# Mus musculus BTB/POZ domain-containing protein 8 (Btbd8) [D3YUB6]

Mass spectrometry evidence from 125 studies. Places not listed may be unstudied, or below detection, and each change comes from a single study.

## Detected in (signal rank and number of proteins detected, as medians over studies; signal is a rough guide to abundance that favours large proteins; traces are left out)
cultured hippocampal neurons  #890 of 4400 (1 study)
thalamus  #1400 of 8800 (1 study)
cerebral cortex  #1000 of 5000 (13 studies, middle half 780 to 2000)
cortex  #1300 of 5400 (2 studies, 730 to 1900)
striatum  #1600 of 5400 (8 studies, middle half 1100 to 2500)
motor cortex  #1100 of 2100 (1 study)
retina  #1900 of 5400 (6 studies, 920 to 4000)
olfactory bulb  #1600 of 3600 (1 study)
mixed forebrain culture  #1500 of 3300 (1 study)
brain  #2100 of 5400 (33 studies, middle half 1200 to 2800)
corpus callosum  #2100 of 5100 (2 studies, 1700 to 2500)
prefrontal cortex  #2200 of 5600 (4 studies, 1000 to 3100)
hippocampus  #2100 of 4800 (30 studies, middle half 1500 to 2500)
embryonic cerebral cortex  #2200 of 5300 (1 study)
dentate gyrus  #2100 of 4700 (1 study)
hypothalamus  #2500 of 6000 (5 studies, 2200 to 4800)
cortical neurons  #2600 of 6000 (5 studies, 460 to 4800)
frontal cortex  #2500 of 5400 (2 studies, 2300 to 2600)
cortical neurons (Mus musculus with West Nile virus)  #2500 of 4800 (1 study)
midbrain  #2600 of 5100 (1 study)
hippocampal neurons  #3300 of 7300 (2 studies, 1900 to 4600)
nucleus accumbens  #2800 of 5400 (1 study)
ventral tegmental area  #2200 of 3200 (1 study)
kidney  #4200 of 11000 (1 study)
cerebellum  #3400 of 6700 (4 studies, 2800 to 4500)
hippocampal CA pyramidal cell layer  #2600 of 3800 (1 study)
cortico-hippocampal neurons  #2600 of 3800 (1 study)
primary neurons  #4300 of 9200 (1 study)
MIN6 cells  #4300 of 8300 (1 study)
neural retina  #3600 of 5300 (1 study)
hippocampal graft (Homo sapiens with Mus musculus)  #4800 of 7600 (1 study)

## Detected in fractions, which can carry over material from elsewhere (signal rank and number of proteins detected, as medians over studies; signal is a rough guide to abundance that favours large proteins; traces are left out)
brain, synaptoneurosomes  #450 of 4300 (1 study)
cerebral cortex, synaptoneurosomes  #1200 of 8600 (1 study)
brain, membranes  #1200 of 4600 (1 study)
cerebral cortex, synaptosomes  #1900 of 6400 (2 studies, 1400 to 2300)
cerebral cortex, cytosol  #2200 of 8200 (1 study)

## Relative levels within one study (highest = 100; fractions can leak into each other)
brain 100, kidney 17, liver 16
cerebral cortex 100, hippocampus 69, cerebellum 47
brain 100, liver 20, kidney 18

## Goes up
4 weeks vs 1 week of age [brain of C57BL/6J mice]: 1.7-fold (n=9)

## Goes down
lysolecithin lesion at 7 dpi vs no injection [corpus callosum of mice]: 1.5-fold (n=4)
IL-4 vs untreated [cultured primary mouse mast cells]: 1.5-fold (n=4)
round spermatids vs late diplotene spermatocytes [sorted male germ cells from mouse testis]: 1.9-fold (n=3)

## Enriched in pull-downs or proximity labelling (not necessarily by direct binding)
PKA phospho-substrate antibody pull-down vs IgG control [anti-PKA phospho-substrate (RRXS/T) pull-downs from wild-type mouse brain]: quantified only in PKA substrate IP (n=4)
TH-Cre;Rosa26-TurboID biotinylated-protein pull-down vs wild-type without TurboID [streptavidin pull-downs from brainstem of adult mice]: quantified only in TurboID mice (n=3)
PSD-targeted TurboID vs no TurboID [streptavidin pull-downs from somatosensory cortex of Tlx3-Cre mice (layer 5 IT neurons)]: 2.4-fold (n=2)

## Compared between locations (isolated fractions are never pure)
isolated brain endothelial cells vs full brain tissue [Mus musculus]: quantified only in Full brain (n=4)
cerebellum vs frontal cortex [Mus musculus]: 2.3-fold lower (n=8)
hippocampus vs cerebral cortex [Mus musculus]: 1.6-fold lower (n=16)
kidney vs brain [Mus musculus]: 6-fold lower (n=2)
kidney vs brain [Mus musculus]: 5.7-fold lower (n=2)
liver vs brain [Mus musculus]: 6.3-fold lower (n=2)
liver vs brain [Mus musculus]: 5.1-fold lower (n=2)

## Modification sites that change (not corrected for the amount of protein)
S741 phosphorylation (D3YUB6): pilocarpine-induced status epilepticus vs mock treatment, both 24 h after, diazepam given to both [hippocampus of adult male C57BL/6N mice]: 1.3-fold lower (n=4)
S865 phosphorylation (D3YUB6): pilocarpine-induced status epilepticus vs mock treatment, both 24 h after, diazepam given to both [hippocampus of adult male C57BL/6N mice]: 1.4-fold lower (n=4)